**HHQ**

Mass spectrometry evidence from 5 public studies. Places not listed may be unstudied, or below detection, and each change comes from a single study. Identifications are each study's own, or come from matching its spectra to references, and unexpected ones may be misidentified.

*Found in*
cultured cells (Pseudomonas aeruginosa): 3 studies
cultured cells (Bacteria): 1 study
cultured cells (Burkholderia thailandensis): 1 study
lung (Homo sapiens): 1 study